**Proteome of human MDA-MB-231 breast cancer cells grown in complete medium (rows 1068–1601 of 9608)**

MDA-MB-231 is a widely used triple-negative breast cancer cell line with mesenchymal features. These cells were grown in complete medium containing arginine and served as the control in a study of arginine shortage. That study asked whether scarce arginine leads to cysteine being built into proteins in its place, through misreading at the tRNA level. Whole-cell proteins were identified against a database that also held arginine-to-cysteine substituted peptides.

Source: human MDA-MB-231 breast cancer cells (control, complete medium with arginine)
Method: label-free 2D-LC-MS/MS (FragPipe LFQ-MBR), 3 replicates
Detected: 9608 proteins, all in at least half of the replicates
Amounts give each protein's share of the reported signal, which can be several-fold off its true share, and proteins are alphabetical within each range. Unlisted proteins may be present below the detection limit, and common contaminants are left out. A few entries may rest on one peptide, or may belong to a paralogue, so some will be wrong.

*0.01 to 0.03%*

ABCF1
ABCF2
ABHD10
ACO1
ACOT9
ACTL6A
ADH5
ADK
ADSS2
AGPS
AIMP2
AKR7A2
AP1M1
ARFGAP1
ARFGEF2
ARFIP1
ARGLU1
ARL8A
ARPC1A
ATP5ME
ATP5MG
ATP6V1B2
BACC1
BAX
BCCIP
BLVRA
BPNT1
C11orf98
CALD1
CAPN1
CAT
CAVIN3
CBFB
CBX1
CCDC47
CCDC50
CD47
CD63
CEP131
CGAS
CHD4
CHMP5
CHTOP
CIAPIN1
CISD1
CKAP5
CLINT1
CNP
COMT
COPS3
COPS4
COPS6
COPZ1
COX5A
COX6B1
COX6C
CPNE3
CSDE1
CSNK2B
CTDP1
CTNNA1
CYC1
CYCS
DCTD
DCTN1
DDX47
DFFA
DIS3
DNAJB1
DRG1
DYNC1LI1
DYNLRB2
ECE1
ECH1
EHD2
EHD3
EIF2B1
EIF3M
ENST00000223836.10
ENST00000261406.6
ENST00000263202.10
ENST00000292205.5
ENST00000311979.3
ENST00000313077.7
ENST00000340250.6
ENST00000354852.5
ENST00000371764.4
ENST00000375226.2
ENST00000377475.3
ENST00000392078.3
ENST00000417604.2
ENST00000445273.2
ENST00000447716.1
ENST00000451292.1
ENST00000453527.2
ENST00000531165.1
ENST00000559720.1
ENST00000599846.1
EPS8L2
ERAP1
ERP44
FAM107B
FAM114A1
FAM120A
FER
FERMT2
FHL2
FLII
FOXM1
GAR1
GBE1
GCLM
GNAI3
GPS1
GRB2
GTF2E1
H2AX
HACD3
HCFC1
HNRNPH2
IDE
IGF2R
INF2
ITGB4
KLC1
KLC2
KPNA6
LARP1
LBR
LSM4
LSM6
LSM8
MCTS1
ME2
MRTO4
MTA2
MTPN
MYCBP
MYH14
NCAPD2
NCAPG
NCAPH
NCBP1
NDUFS2
NEDD4L
NHLRC2
NNT
NOC2L
NOC3L
NPC2
NPLOC4
NSF
OCIAD1
OGDH
OXSR1
P3H1
PABPN1
PACSIN2
PAFAH1B2
PCBD1
PCK2
PCYOX1
PDCD10
PDCD6
PFN2
PGAM5
PGM3
PGRMC2
PHF5A
PICALM
PITRM1
PLAA
PLOD3
PNN
PPID
PPIH
PPME1
PPP3CA
PPP5C
PPP6R3
PRKCA
PRPF3
PRPF31
PRPF6
PRPS2
PRPSAP1
PSIP1
PSPC1
PSPH
PTPA
PUM3
QDPR
QNG1
RAB18
RAB8A
RALB
RANBP2
RFC2
RGS10
RHEB
RIC8A
RNF114
RO60
RPRD1B
RPS27L
RPS29
RRP9
RSU1
S100A10
S100A4
SAE1
SAP18
SAR1A
SART3
SCAMP3
SCP2
SCRN1
SDHB
SEC13
SEC62
SEPHS1
SF3A2
SFXN3
SH3GL1
SH3GLB2
SLC25A1
SLC25A22
SLC25A4
SLK
SMC1A
SMC3
SNRNP40
SNX3
SPAG9
SPATS2L
SPR
SRI
SRM
SRP54
SRPK1
SRPRA
SRRM2
STAT1
STAT3
STAU1
STT3B
SWAP70
SYAP1
TBRG4
TES
THOP1
TIAL1
TICAM2
TIMM9
TIPRL
TJP2
TM9SF3
TOP2A
TP53
TPD52
TPP2
TRIR
TRMT10C
TSNAX
TSR1
TST
TTC1
TXLNA
UBA6
UBE2D3
UBXN1
UGGT1
UPF1
UPRT
UQCR10
UQCRH
USO1
VRK1
WBP11
WBP2
WDR12
XPOT
XRN2
ZFR
ZMPSTE24
ZNF207
ZNF324

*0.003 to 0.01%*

ABHD14B
ACADM
ACBD3
ACSL4
ADGRE5
ADI1
AFG3L2
AGAP2
AIFM1
ALCAM
ALDH1B1
ANKRD12
ANXA4
AP2A2
AP3B1
APAF1
APEH
ARF5
ARPP19
ATP1B3
BAG3
BID
BLMH
BROX
BYSL
C11orf68
CASP3
CBR3
CBX5
CCAR2
CCDC124
CCN1
CHSY3
CLIP1
CMAS
CMSS1
CNPY2
COPE
COPS2
CPSF6
CPT1A
CRKL
CRYZ
CSTF1
CSTF2T
CSTF3
CUL1
CYB5R1
DAD1
DCTN3
DDAH1
DNPEP
DPM1
DPP9
DRAP1
DYNC1LI2
EEF1E1
EIF1
EIF1AX
EIF2AK2
EMC1
EML4
ENST00000264107.7
ENST00000307404.5
ENST00000336592.6
ENST00000341272.2
ENST00000343115.4
ENST00000356688.4
ENST00000357980.4
ENST00000369119.3
ENST00000370754.5
ENST00000389158.5
ENST00000397517.2
ENST00000404022.1
ENST00000410080.1
ENST00000430524.1
ENST00000457657.1
ENST00000505472.1
ENST00000537177.1
EXOSC6
F3
FAF2
FKBP5
FMNL1
FTL
GALE
GALNT2
GIPC1
GMFB
GNAO1
GNB2
GORASP2
GPD2
GSDMD
GSTM3
GTF2F2
HAGH
HCCS
HDAC7
HK2
HMGN1
HMOX2
HRAS
HSD17B11
IPO4
KPNA1
KPNA3
LACTB2
LPP
LRRC47
LUC7L
LUC7L3
LYPLA1
MAP2K3
MCAM
MKI67
MPRIP
MRPL1
MRPL15
MRPL37
MRPL49
MRPL53
MRPS22
MRPS31
MRPS7
MRPS9
MTHFD2
MTREX
MYO1B
NAPA
NCKAP1
NDRG1
NDUFA8
NDUFAF2
NDUFC2
NDUFS6
NDUFV1
NELFB
NFKB2
NHERF2
NHP2
NIFK
NIP7
NIT2
NOC4L
NPC1
NUCB2
NUDCD2
NUFIP2
NUMA1
NUP214
NUP85
NUP88
NUP98
OGA
OGFR
OPA1
P4HA1
PARVA
PBDC1
PC
PDLIM4
PDS5A
PEPD
PEX19
PGRMC1
PITPNA
PLGRKT
PLS1
PMM2
PNPO
PNPT1
POLR2H
PPM1F
PPP1R13L
PPP1R2
PPP2CA
PPP2R2A
PPP2R5D
PRKACA
PRMT3
PRNP
PRPF4
PTRH2
PWP2
QKI
RAB32
RAB3GAP1
RAB8B
RAD23A
RBM17
RDH11
RECQL
RFC4
RPL7L1
RRP1B
RRS1
RTN4RL2
SAMHD1
SAMM50
SDCBP
SDHC
SEC23IP
SERPINB6
SF3B6
SH3KBP1
SHC1
SLC25A13
SLTM
SMARCA5
SMU1
SNX1
SNX6
SPCS1
SQOR
SRSF10
SSR1
STT3A
SUMF2
TBCD
TBL3
TCERG1
TM9SF2
TMX3
TNPO2
TNPO3
TOR1AIP2
TRIP10
TRIP13
TSG101
TTC38
TTLL12
U2SURP
UBA3
UBE2Z
UBE3C
UBLCP1
UQCRB
USB1
USP7
VTA1
WDR43
WDR77
XPNPEP1
YTHDF2
ZC3H15
ZNF622